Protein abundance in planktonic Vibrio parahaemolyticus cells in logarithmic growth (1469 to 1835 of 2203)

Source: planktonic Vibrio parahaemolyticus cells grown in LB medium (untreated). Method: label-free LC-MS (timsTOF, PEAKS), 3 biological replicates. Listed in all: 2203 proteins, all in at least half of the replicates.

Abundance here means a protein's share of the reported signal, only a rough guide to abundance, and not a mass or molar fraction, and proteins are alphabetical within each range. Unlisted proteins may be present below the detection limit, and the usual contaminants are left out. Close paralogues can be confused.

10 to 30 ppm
holo-ACP synthase (acpS); acetylornithine deacetylase (argE); two-component sensor histidine kinase BarA (barA); bacterioferritin (bfr); tRNA uridine 5-oxyacetic acid(34) methyltransferase CmoM (cmoM); cob(I)yrinic acid a c-diamide adenosyltransferase (cobO); nicotinate-nucleotide--dimethylbenzimidazole phosphoribosyltransferase (cobT); catabolite repressor/activator (cra); cytochrome d ubiquinol oxidase subunit II (cydB); outer membrane-stress sensor serine endopeptidase DegS (degS); DNA polymerase III subunit epsilon (dnaQ); D-aminoacyl-tRNA deacylase (dtd); envelope biogenesis factor ElyC (elyC); HTH-type transcriptional repressor FabR (fabR); Fe(2+) transporter permease subunit FeoB (feoB); flagellar hook-associated protein FlgK (flgK); flagellar biosynthesis anti-sigma factor FlgM (flgM); flagellar biosynthetic protein FliO (fliO); cell division protein FtsB (ftsB); cell division protein FtsN (ftsN); glycerol-3-phosphate transporter (glpT).
DNA helicase IV (helD); 1-(5-phosphoribosyl)-5- (hisA); imidazole glycerol phosphate synthase subunit HisH (hisH); ATP-dependent helicase HrpB (hrpB); heme utilization cystosolic carrier protein HutX (hutX); lipoprotein-releasing ABC transporter ATP-binding protein LolD (lolD); LPS export ABC transporter periplasmic protein LptC (lptC); LPS export ABC transporter permease LptG (lptG); UDP-3-O-acyl-N-acetylglucosamine deacetylase (lpxC); 2-succinyl-5-enolpyruvyl-6-hydroxy-3-cyclohexene-1-carboxylic-acid synthase (menD); membrane-bound lytic murein transglycosylase MltC (mltC); bifunctional tRNA (5-methylaminomethyl-2-thiouridine)(34)-methyltransferase MnmD/FAD-dependent 5-carboxymethylaminomethyl-2-thiouridine(34) oxidoreductase MnmC (mnmC); penicillin-binding protein 1B (mrcB); rod shape-determining protein MreC (mreC); UDP-N-acetylmuramate dehydrogenase (murB); undecaprenyldiphospho-muramoylpentapeptide beta-N-acetylglucosaminyltransferase (murG); DNA mismatch repair endonuclease MutL (mutL); nitrite reductase small subunit NirD (nirD); ADP compounds hydrolase NudE (nudE); DUF3305 domain-containing protein (NZ_MQUE01000001.1_prot_WP_005396177.1_11); CcoQ/FixQ family Cbb3-type cytochrome c oxidase assembly chaperone (NZ_MQUE01000001.1_prot_WP_005396487.1_14).
hypothetical protein (NZ_MQUE01000001.1_prot_WP_005457383.1_14); dimethyl sulfoxide reductase subunit A (NZ_MQUE01000001.1_prot_WP_029804213.1_59); FMN-dependent NADH-azoreductase (NZ_MQUE01000001.1_prot_WP_029804220.1_64); siroheme synthase (NZ_MQUE01000001.1_prot_WP_029805262.1_18); DUF294 nucleotidyltransferase-like domain-containing protein (NZ_MQUE01000001.1_prot_WP_029805989.1_29); OmpA family protein (NZ_MQUE01000001.1_prot_WP_029847004.1_19); DNA polymerase III subunit psi (NZ_MQUE01000002.1_prot_WP_005456107.1_18); YaiI/YqxD family protein (NZ_MQUE01000002.1_prot_WP_005456606.1_20); DUF4250 domain-containing protein (NZ_MQUE01000002.1_prot_WP_005456636.1_19); response regulator (NZ_MQUE01000002.1_prot_WP_005461251.1_18); ABC transporter ATP-binding protein (NZ_MQUE01000002.1_prot_WP_005461276.1_18); CNNM domain-containing protein (NZ_MQUE01000002.1_prot_WP_005462557.1_18); isoprenyl transferase (NZ_MQUE01000002.1_prot_WP_005480970.1_20); YtjB family periplasmic protein (NZ_MQUE01000002.1_prot_WP_005481596.1_19); MarR family transcriptional regulator (NZ_MQUE01000002.1_prot_WP_024702430.1_18); M48 family metallopeptidase (NZ_MQUE01000002.1_prot_WP_025499786.1_20); U32 family peptidase (NZ_MQUE01000002.1_prot_WP_025546674.1_18); UDP-glucose--hexose-1-phosphate uridylyltransferase (NZ_MQUE01000002.1_prot_WP_029803959.1_19); N-acetyltransferase (NZ_MQUE01000002.1_prot_WP_029805516.1_18); AbgT family transporter (NZ_MQUE01000002.1_prot_WP_029806236.1_20); PilZ domain-containing protein (NZ_MQUE01000002.1_prot_WP_029806278.1_19).
response regulator (NZ_MQUE01000003.1_prot_WP_005454901.1_32); ferrous iron transport protein A (NZ_MQUE01000003.1_prot_WP_005455496.1_36); EAL domain-containing protein (NZ_MQUE01000003.1_prot_WP_005459985.1_34); ATP-binding cassette domain-containing protein (NZ_MQUE01000003.1_prot_WP_005462378.1_34); YciN family protein (NZ_MQUE01000003.1_prot_WP_005478953.1_35); aspartate:alanine antiporter (NZ_MQUE01000003.1_prot_WP_005483552.1_33); O-methyltransferase (NZ_MQUE01000003.1_prot_WP_011105739.1_36); beta-ketoacyl synthase chain length factor (NZ_MQUE01000003.1_prot_WP_023624124.1_36); SpoVR family protein (NZ_MQUE01000003.1_prot_WP_029804267.1_35); NAD(P)/FAD-dependent oxidoreductase (NZ_MQUE01000003.1_prot_WP_029804355.1_36); aromatic amino acid ammonia-lyase (NZ_MQUE01000003.1_prot_WP_029804363.1_36); beta-ketoacyl- (NZ_MQUE01000003.1_prot_WP_029804370.1_36); NAD(P)H-binding protein (NZ_MQUE01000003.1_prot_WP_029804753.1_34); tRNA isopentenyl-2-thiomethyl-A-37 hydroxylase MiaE (NZ_MQUE01000003.1_prot_WP_029805446.1_34); ion channel (NZ_MQUE01000003.1_prot_WP_029806622.1_35); DUF2797 domain-containing protein (NZ_MQUE01000003.1_prot_WP_029806800.1_33); ATP-binding protein (NZ_MQUE01000003.1_prot_WP_077345700.1_33); bifunctional aspartate kinase/homoserine dehydrogenase II (NZ_MQUE01000004.1_prot_WP_029853220.1_40); lipid asymmetry maintenance protein MlaB (NZ_MQUE01000006.1_prot_WP_005455113.1_42); DNA polymerase III subunit chi (NZ_MQUE01000006.1_prot_WP_005497325.1_42); HD-GYP domain-containing protein (NZ_MQUE01000006.1_prot_WP_005497344.1_43).
TIGR02099 family protein (NZ_MQUE01000006.1_prot_WP_029804038.1_42); bifunctional helix-turn-helix transcriptional regulator/GNAT family N-acetyltransferase (NZ_MQUE01000006.1_prot_WP_029806144.1_42); DUF2959 domain-containing protein (NZ_MQUE01000007.1_prot_WP_005456820.1_43); hypothetical protein (NZ_MQUE01000007.1_prot_WP_020839971.1_44); glycosyltransferase family 25 protein (NZ_MQUE01000007.1_prot_WP_020904338.1_44); type II secretion system protein N (NZ_MQUE01000007.1_prot_WP_021822200.1_44); YjbH domain-containing protein (NZ_MQUE01000007.1_prot_WP_029804590.1_44); 3-deoxy-D-manno-octulosonic acid kinase (NZ_MQUE01000007.1_prot_WP_029804595.1_44); substrate-binding domain-containing protein (NZ_MQUE01000007.1_prot_WP_029804914.1_43); insulinase family protein (NZ_MQUE01000008.1_prot_4560); ParA family protein (NZ_MQUE01000008.1_prot_WP_005479466.1_45); heme lyase CcmF/NrfE family subunit (NZ_MQUE01000008.1_prot_WP_029804653.1_45); elongation factor P hydroxylase (NZ_MQUE01000008.1_prot_WP_029806090.1_45); hemerythrin domain-containing protein (NZ_MQUE01000014.1_prot_WP_005459058.1_63); 3-deoxy-7-phosphoheptulonate synthase (NZ_MQUE01000014.1_prot_WP_005488320.1_67); MltR family transcriptional regulator (NZ_MQUE01000014.1_prot_WP_017449033.1_53); cell division protein ZapE (NZ_MQUE01000014.1_prot_WP_017449190.1_57); TIGR03899 family protein (NZ_MQUE01000014.1_prot_WP_029804468.1_47); ExeA family protein (NZ_MQUE01000014.1_prot_WP_029806486.1_55); RNA-binding S4 domain-containing protein (NZ_MQUE01000015.1_prot_WP_005454291.1_72); divalent-cation tolerance protein CutA (NZ_MQUE01000015.1_prot_WP_005455382.1_77).
LysR family transcriptional regulator (NZ_MQUE01000015.1_prot_WP_005460961.1_83); TonB-dependent hemoglobin/transferrin/lactoferrin family receptor (NZ_MQUE01000015.1_prot_WP_029804420.1_78); hypothetical protein (NZ_MQUE01000015.1_prot_WP_029804843.1_76); low molecular weight phosphotyrosine protein phosphatase (NZ_MQUE01000016.1_prot_WP_005458338.1_10); helix-turn-helix transcriptional regulator (NZ_MQUE01000016.1_prot_WP_005458369.1_10); DUF3283 family protein (NZ_MQUE01000016.1_prot_WP_005464888.1_11); membrane protein (NZ_MQUE01000016.1_prot_WP_005480162.1_10); methyl-accepting chemotaxis protein (NZ_MQUE01000016.1_prot_WP_015312741.1_11); cupin domain-containing protein (NZ_MQUE01000016.1_prot_WP_020841649.1_12); peptidylprolyl isomerase (NZ_MQUE01000016.1_prot_WP_029805716.1_11); phosphatase (NZ_MQUE01000016.1_prot_WP_031822829.1_93); PAS domain-containing protein (NZ_MQUE01000017.1_prot_WP_005397228.1_14); hypothetical protein (NZ_MQUE01000017.1_prot_WP_005481665.1_13); DsbA family protein (NZ_MQUE01000017.1_prot_WP_005494474.1_13); YciK family oxidoreductase (NZ_MQUE01000017.1_prot_WP_015297024.1_13); SulP family inorganic anion transporter (NZ_MQUE01000017.1_prot_WP_020838711.1_13); Hpt domain-containing protein (NZ_MQUE01000017.1_prot_WP_025500803.1_13); ABC transporter permease (NZ_MQUE01000017.1_prot_WP_029803697.1_12); DNA polymerase II (NZ_MQUE01000017.1_prot_WP_029804414.1_12); ChaN family lipoprotein (NZ_MQUE01000017.1_prot_WP_029804648.1_14); YgiQ family radical SAM protein (NZ_MQUE01000017.1_prot_WP_029805604.1_12).
phosphoribulokinase (NZ_MQUE01000018.1_prot_WP_005458134.1_15); TIGR02444 family protein (NZ_MQUE01000018.1_prot_WP_005458139.1_15); SlyX family protein (NZ_MQUE01000018.1_prot_WP_005458294.1_15); response regulator (NZ_MQUE01000018.1_prot_WP_005478591.1_14); aminodeoxychorismate/anthranilate synthase component II (NZ_MQUE01000018.1_prot_WP_021823193.1_15); murein hydrolase activator EnvC (NZ_MQUE01000018.1_prot_WP_031822859.1_14); SDR family oxidoreductase (NZ_MQUE01000019.1_prot_WP_005485124.1_16); flagellar brake protein (NZ_MQUE01000019.1_prot_WP_005499292.1_17); response regulator (NZ_MQUE01000019.1_prot_WP_017447344.1_16); beta-phosphoglucomutase family hydrolase (NZ_MQUE01000019.1_prot_WP_021449456.1_17); dihydrofolate reductase family protein (NZ_MQUE01000019.1_prot_WP_023585604.1_16); Gfo/Idh/MocA family oxidoreductase (NZ_MQUE01000019.1_prot_WP_025622774.1_16); isoamylase early set domain-containing protein (NZ_MQUE01000019.1_prot_WP_025788336.1_16); YbhB/YbcL family Raf kinase inhibitor-like protein (NZ_MQUE01000020.1_prot_2396); DUF5062 family protein (NZ_MQUE01000020.1_prot_WP_005376453.1_26); DUF2384 domain-containing protein (NZ_MQUE01000020.1_prot_WP_005454082.1_26); coniferyl aldehyde dehydrogenase (NZ_MQUE01000020.1_prot_WP_005454152.1_26); glycine zipper 2TM domain-containing protein (NZ_MQUE01000020.1_prot_WP_005479777.1_22); GNAT family N-acetyltransferase (NZ_MQUE01000020.1_prot_WP_005481267.1_25); hypothetical protein (NZ_MQUE01000020.1_prot_WP_005482728.1_24); LemA family protein (NZ_MQUE01000020.1_prot_WP_005486526.1_25).
helix-turn-helix domain-containing protein (NZ_MQUE01000020.1_prot_WP_015313061.1_25); carbonic anhydrase family protein (NZ_MQUE01000020.1_prot_WP_020841751.1_21); DEAD/DEAH box helicase (NZ_MQUE01000020.1_prot_WP_025508887.1_23); thiolase family protein (NZ_MQUE01000020.1_prot_WP_029803806.1_25); acyl-CoA dehydrogenase family protein (NZ_MQUE01000020.1_prot_WP_029803809.1_25); VirK/YbjX family protein (NZ_MQUE01000020.1_prot_WP_029804983.1_21); L-serine ammonia-lyase (NZ_MQUE01000020.1_prot_WP_029805268.1_21); N-acylglucosamine 2-epimerase (NZ_MQUE01000020.1_prot_WP_029806795.1_26); retention module-containing protein (NZ_MQUE01000020.1_prot_WP_047022951.1_25); MerR family DNA-binding transcriptional regulator (NZ_MQUE01000022.1_prot_WP_005373242.1_28); TetR/AcrR family transcriptional regulator (NZ_MQUE01000022.1_prot_WP_005463775.1_27); ABC transporter substrate-binding protein (NZ_MQUE01000022.1_prot_WP_005499215.1_28); glutathione S-transferase (NZ_MQUE01000022.1_prot_WP_025504518.1_27); DUF3763 domain-containing protein (NZ_MQUE01000022.1_prot_WP_029805923.1_26); GGDEF domain-containing protein (NZ_MQUE01000023.1_prot_WP_021822948.1_29); copper homeostasis protein CutC (NZ_MQUE01000023.1_prot_WP_029804681.1_30); hypothetical protein (NZ_MQUE01000024.1_prot_WP_029806685.1_31); alpha-amylase (NZ_MQUE01000030.1_prot_3754); alpha-amylase (NZ_MQUE01000032.1_prot_WP_077345936.1_38); DUF4381 domain-containing protein (NZ_MQUE01000034.1_prot_WP_005462967.1_39); VWA domain-containing protein (NZ_MQUE01000034.1_prot_WP_029803894.1_39).
ABC transporter ATP-binding protein/permease (NZ_MQUE01000034.1_prot_WP_029805512.1_39); RNA-binding protein (NZ_MQUE01000035.1_prot_WP_005480876.1_39); class I adenylate cyclase (NZ_MQUE01000035.1_prot_WP_005496375.1_39); EVE domain-containing protein (NZ_MQUE01000035.1_prot_WP_011106124.1_39); Rho-binding antiterminator (NZ_MQUE01000042.1_prot_WP_005460845.1_41); methyl-accepting chemotaxis protein (NZ_MQUE01000044.1_prot_WP_020841295.1_41); XTP/dITP diphosphatase (NZ_MQUE01000044.1_prot_WP_021822221.1_41); GNAT family N-acetyltransferase (NZ_MQUE01000048.1_prot_WP_005497562.1_41); oligopeptide ABC transporter permease OppC (oppC); pyruvate dehydrogenase complex transcriptional repressor PdhR (pdhR); phosphate signaling complex protein PhoU (phoU); flagellar motor protein PomA (pomA); spermidine/putrescine ABC transporter permease PotB (potB); sodium/proline symporter PutP (putP); exodeoxyribonuclease V subunit beta (recB); exodeoxyribonuclease V subunit alpha (recD); ribonuclease HI (rnhA); ribonuclease HII (rnhB); RNA polymerase sigma factor RpoS (rpoS); ribosome silencing factor (rsfS); electron transport complex subunit RsxB (rsxB).
tRNA adenosine(34) deaminase TadA (tadA); cell envelope integrity protein TolA (tolA); anthranilate phosphoribosyltransferase (trpD); tRNA pseudouridine(38-40) synthase TruA (truA); efflux transporter transcriptional repressor VdeR (vdeR); efflux RND transporter permease subunit VmeI (vmeI); Der GTPase-activating protein YihI (yihI); esterase YqiA (yqiA); zinc ABC transporter substrate-binding protein ZnuA (znuA).

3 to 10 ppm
1 6-anhydro-N-acetylmuramyl-L-alanine amidase AmpD (ampD); branched-chain amino acid transport system II carrier protein (brnQ); cadmium-translocating P-type ATPase (cadA); cardiolipin synthase (cls); alpha-ribazole phosphatase (cobC); cysteine desulfurase CsdA (csdA); ATP-dependent RNA helicase DbpA (dbpA); dimethylsulfoxide reductase subunit B (dmsB); tRNA dihydrouridine(16) synthase DusC (dusC); formate dehydrogenase subunit alpha (fdhF); flagellar basal body P-ring formation protein FlgA (flgA); flagellar hook-associated protein FlgL (flgL); flagellar assembly lipoprotein FlgP (flgP); flagellar biosynthesis protein FlhA (flhA).
flagellar hook-basal body complex protein FliE (fliE); glutaminase B (glsB); type II secretion system inner membrane protein GspF (gspF); high frequency lysogenization protein HflD (hflD); RNA chaperone Hfq (hfq); ribosome-associated heat shock protein Hsp15 (hslR); 2-dehydro-3-deoxy-D-gluconate 5-dehydrogenase KduD (kduD); lipoprotein-releasing ABC transporter permease subunit LolE (lolE); LPS export ABC transporter permease LptF (lptF); maltodextrin glucosidase (malZ); methionine synthase (metH); molybdenum ABC transporter ATP-binding protein ModC (modC); molybdopterin-synthase adenylyltransferase MoeB (moeB); penicillin-binding protein 2 (mrdA).
transcriptional activator NhaR (nhaR); TusE/DsrC/DsvC family sulfur relay protein (NZ_MQUE01000001.1_prot_WP_005377396.1_19); DUF3802 family protein (NZ_MQUE01000001.1_prot_WP_005453925.1_94); GFA family protein (NZ_MQUE01000001.1_prot_WP_005477765.1_21); response regulator (NZ_MQUE01000001.1_prot_WP_005488594.1_92); sigma-54 dependent transcriptional regulator (NZ_MQUE01000001.1_prot_WP_025545521.1_11); ABC transporter ATP-binding protein/permease (NZ_MQUE01000001.1_prot_WP_029804568.1_17); Lon protease family protein (NZ_MQUE01000001.1_prot_WP_029805044.1_15); U32 family peptidase (NZ_MQUE01000002.1_prot_WP_005456088.1_18); LysR substrate-binding domain-containing protein (NZ_MQUE01000002.1_prot_WP_005482339.1_19); YacL family protein (NZ_MQUE01000002.1_prot_WP_005494019.1_18); endonuclease/exonuclease/phosphatase family protein (NZ_MQUE01000002.1_prot_WP_021486826.1_20); tRNA-binding protein (NZ_MQUE01000002.1_prot_WP_025534311.1_19); AMP-binding protein (NZ_MQUE01000002.1_prot_WP_029803971.1_19).
hypothetical protein (NZ_MQUE01000002.1_prot_WP_029806946.1_18); acyl carrier protein (NZ_MQUE01000003.1_prot_WP_005460583.1_36); ABC transporter ATP-binding protein (NZ_MQUE01000003.1_prot_WP_005462397.1_33); hypothetical protein (NZ_MQUE01000003.1_prot_WP_005462602.1_33); DUF2750 domain-containing protein (NZ_MQUE01000003.1_prot_WP_005478908.1_34); ABC transporter substrate-binding protein (NZ_MQUE01000003.1_prot_WP_005495649.1_33); HDOD domain-containing protein (NZ_MQUE01000003.1_prot_WP_017448658.1_33); replication-associated recombination protein A (NZ_MQUE01000003.1_prot_WP_021453768.1_34); S41 family peptidase (NZ_MQUE01000003.1_prot_WP_029804005.1_32); TIGR01621 family pseudouridine synthase (NZ_MQUE01000003.1_prot_WP_029806112.1_34); Dam family site-specific DNA-(adenine-N6)-methyltransferase (NZ_MQUE01000004.1_prot_WP_005486862.1_40); MSHA biogenesis protein MshK (NZ_MQUE01000006.1_prot_WP_005481006.1_42); type II secretion system F family protein (NZ_MQUE01000006.1_prot_WP_029804046.1_42); MSHA biogenesis protein MshN (NZ_MQUE01000006.1_prot_WP_029804048.1_42).
SDR family oxidoreductase (NZ_MQUE01000006.1_prot_WP_029805019.1_42); ABC transporter permease (NZ_MQUE01000007.1_prot_WP_005455202.1_43); type II secretion system protein M (NZ_MQUE01000007.1_prot_WP_005458943.1_44); glycosyltransferase family 2 protein (NZ_MQUE01000007.1_prot_WP_005481414.1_44); TetR/AcrR family transcriptional regulator (NZ_MQUE01000007.1_prot_WP_005487525.1_43); ATP-binding protein (NZ_MQUE01000008.1_prot_WP_005457625.1_45); RNA polymerase sigma factor FliA (NZ_MQUE01000008.1_prot_WP_005457739.1_45); inorganic phosphate transporter (NZ_MQUE01000014.1_prot_559); methyl-accepting chemotaxis protein (NZ_MQUE01000014.1_prot_WP_005455439.1_56); DUF3545 family protein (NZ_MQUE01000014.1_prot_WP_005459060.1_63); Crp/Fnr family transcriptional regulator (NZ_MQUE01000014.1_prot_WP_005496941.1_46); DciA family protein (NZ_MQUE01000014.1_prot_WP_005497100.1_60); cell division protein FtsI (NZ_MQUE01000014.1_prot_WP_020840082.1_59); PilZ domain-containing protein (NZ_MQUE01000014.1_prot_WP_029806411.1_68).
multifunctional CCA addition/repair protein (NZ_MQUE01000014.1_prot_WP_029806487.1_55); DUF4382 domain-containing protein (NZ_MQUE01000014.1_prot_WP_077345756.1_54); RimK/LysX family protein (NZ_MQUE01000015.1_prot_WP_005460890.1_81); sensor histidine kinase (NZ_MQUE01000015.1_prot_WP_015313246.1_80); HAD-IA family hydrolase (NZ_MQUE01000015.1_prot_WP_020842100.1_74); bifunctional acetate--CoA ligase family protein/GNAT family N-acetyltransferase (NZ_MQUE01000015.1_prot_WP_029796591.1_79); LysR family transcriptional regulator (NZ_MQUE01000015.1_prot_WP_029804422.1_78); DEAD/DEAH box helicase (NZ_MQUE01000015.1_prot_WP_029804836.1_75); bifunctional metallophosphatase/5'-nucleotidase (NZ_MQUE01000015.1_prot_WP_029804841.1_76); formate/nitrite transporter family protein (NZ_MQUE01000015.1_prot_WP_029806888.1_85); LysR family transcriptional regulator (NZ_MQUE01000016.1_prot_WP_005464903.1_11); GGDEF domain-containing protein (NZ_MQUE01000016.1_prot_WP_005478159.1_88); LytTR family DNA-binding domain-containing protein (NZ_MQUE01000016.1_prot_WP_005481713.1_11); oxidoreductase (NZ_MQUE01000016.1_prot_WP_005482833.1_11).
flagellar brake protein (NZ_MQUE01000016.1_prot_WP_005499777.1_89); alpha/beta hydrolase (NZ_MQUE01000016.1_prot_WP_021821221.1_12); L-lactate permease (NZ_MQUE01000016.1_prot_WP_024702140.1_90); ABC transporter ATP-binding protein (NZ_MQUE01000016.1_prot_WP_025535733.1_11); DUF2799 domain-containing protein (NZ_MQUE01000016.1_prot_WP_029803566.1_97); TonB-dependent siderophore receptor (NZ_MQUE01000016.1_prot_WP_029804130.1_10); MerR family transcriptional regulator (NZ_MQUE01000016.1_prot_WP_029804232.1_88); lactate dehydrogenase (NZ_MQUE01000016.1_prot_WP_029804234.1_88); GNAT family N-acetyltransferase (NZ_MQUE01000016.1_prot_WP_029806434.1_11); response regulator transcription factor (NZ_MQUE01000017.1_prot_WP_005457963.1_12); ABC transporter substrate-binding protein (NZ_MQUE01000017.1_prot_WP_005461481.1_13); Maf-like protein (NZ_MQUE01000017.1_prot_WP_005494552.1_13); isochorismatase family protein (NZ_MQUE01000017.1_prot_WP_029803686.1_12); ABC transporter permease (NZ_MQUE01000017.1_prot_WP_029803696.1_12).
methyl-accepting chemotaxis protein (NZ_MQUE01000017.1_prot_WP_029804650.1_14); NADPH-dependent 2 4-dienoyl-CoA reductase (NZ_MQUE01000017.1_prot_WP_029805725.1_14); DNA polymerase III subunit delta' (NZ_MQUE01000017.1_prot_WP_029806290.1_13); hydrolase (NZ_MQUE01000018.1_prot_WP_005496534.1_15); response regulator transcription factor (NZ_MQUE01000018.1_prot_WP_017449376.1_14); hypothetical protein (NZ_MQUE01000018.1_prot_WP_021449801.1_14); isoaspartyl peptidase/L-asparaginase (NZ_MQUE01000018.1_prot_WP_029862439.1_15); SH3 domain-containing protein (NZ_MQUE01000019.1_prot_WP_025442598.1_17); ATP-binding protein (NZ_MQUE01000019.1_prot_WP_025622770.1_16); chemotaxis protein (NZ_MQUE01000020.1_prot_WP_005457535.1_23); VF530 family DNA-binding protein (NZ_MQUE01000020.1_prot_WP_005462112.1_24); MaoC family dehydratase (NZ_MQUE01000020.1_prot_WP_005462115.1_24); DUF3024 domain-containing protein (NZ_MQUE01000020.1_prot_WP_005462123.1_24); LacI family DNA-binding transcriptional regulator (NZ_MQUE01000020.1_prot_WP_005463961.1_21).
hypothetical protein (NZ_MQUE01000020.1_prot_WP_005464201.1_22); YdcH family protein (NZ_MQUE01000020.1_prot_WP_005479911.1_23); arginase family protein (NZ_MQUE01000020.1_prot_WP_005482584.1_24); 4a-hydroxytetrahydrobiopterin dehydratase (NZ_MQUE01000020.1_prot_WP_005482617.1_24); YaeQ family protein (NZ_MQUE01000020.1_prot_WP_005482675.1_24); DUF2913 family protein (NZ_MQUE01000020.1_prot_WP_017448027.1_21); hypothetical protein (NZ_MQUE01000020.1_prot_WP_020835039.1_24); hypothetical protein (NZ_MQUE01000020.1_prot_WP_021452487.1_23); DUF4382 domain-containing protein (NZ_MQUE01000020.1_prot_WP_025638494.1_23); CoA-acylating methylmalonate-semialdehyde dehydrogenase (NZ_MQUE01000020.1_prot_WP_029803808.1_25); NAD(P)H-dependent oxidoreductase (NZ_MQUE01000020.1_prot_WP_029804080.1_23); zinc-binding dehydrogenase (NZ_MQUE01000020.1_prot_WP_029804201.1_24); L-lactate dehydrogenase (NZ_MQUE01000020.1_prot_WP_029804480.1_20); ABC transporter ATP-binding protein/permease (NZ_MQUE01000020.1_prot_WP_029805024.1_26).
AcfA family outer membrane beta-barrel protein (NZ_MQUE01000020.1_prot_WP_029805804.1_25); LysR family transcriptional regulator (NZ_MQUE01000020.1_prot_WP_029805864.1_23); PTS mannitol transporter subunit IICB (NZ_MQUE01000020.1_prot_WP_031791481.1_24); helix-turn-helix domain-containing protein (NZ_MQUE01000022.1_prot_WP_005463567.1_28); NAD(P)H-dependent oxidoreductase (NZ_MQUE01000022.1_prot_WP_005499154.1_27); glycosyl transferase family protein (NZ_MQUE01000022.1_prot_WP_025506879.1_27); substrate-binding domain-containing protein (NZ_MQUE01000022.1_prot_WP_029804107.1_27); hypothetical protein (NZ_MQUE01000023.1_prot_WP_005482262.1_28); alpha/beta fold hydrolase (NZ_MQUE01000023.1_prot_WP_021822845.1_29); hypothetical protein (NZ_MQUE01000023.1_prot_WP_024703717.1_29); heavy metal translocating P-type ATPase (NZ_MQUE01000023.1_prot_WP_029806197.1_28); DUF416 family protein (NZ_MQUE01000027.1_prot_WP_005456454.1_31); D-2-hydroxyacid dehydrogenase (NZ_MQUE01000027.1_prot_WP_021823275.1_31); LysR family transcriptional regulator (NZ_MQUE01000030.1_prot_WP_005458693.1_37).
amino acid ABC transporter permease (NZ_MQUE01000032.1_prot_WP_005497519.1_38); 5-(carboxyamino)imidazole ribonucleotide synthase (NZ_MQUE01000032.1_prot_WP_029806386.1_37); DUF58 domain-containing protein (NZ_MQUE01000034.1_prot_WP_029803895.1_39); YecH family protein (NZ_MQUE01000035.1_prot_WP_015297472.1_39); NAD-dependent succinate-semialdehyde dehydrogenase (NZ_MQUE01000044.1_prot_WP_029806931.1_41); type II toxin-antitoxin system RelB/DinJ family antitoxin (NZ_MQUE01000046.1_prot_WP_005398409.1_41); phosphonate utilization transcriptional regulator PhnR (phnR); putrescine-ornithine antiporter (potE); PTS IIA-like nitrogen regulatory protein PtsN (ptsN); ATP-dependent DNA helicase RecQ (recQ); 3 4-dihydroxy-2-butanone-4-phosphate synthase (ribB); bifunctional diaminohydroxyphosphoribosylaminopyrimidine deaminase/5-amino-6-(5-phosphoribosylamino)uracil reductase RibD (ribD); 23S rRNA pseudouridine(955/2504/2580) synthase RluC (rluC); ribonuclease P protein component (rnpA).
50S ribosomal protein L34 (rpmH); pleiotropic regulatory protein RsmS (rsmS); endonuclease SmrB (smrB); acyl-CoA thioesterase II (tesB); tetracycline efflux Na+/H+ antiporter family transporter Tet(35) (tet(35)); thiamine-phosphate kinase (thiL); tRNA (guanosine(37)-N1)-methyltransferase TrmD (trmD); 4-hydroxy-3-polyprenylbenzoate decarboxylase (ubiD); excinuclease ABC subunit UvrC (uvrC); SycD/LcrH family type III secretion system chaperone VcrH (vcrH); type III secretion system translocon subunit VopD (vopD); lipid IV(A) 3-deoxy-D-manno-octulosonic acid transferase (waaA); tyrosine recombinase XerC (xerC); molecular chaperone (yegD).
DUF167 family protein YggU (yggU).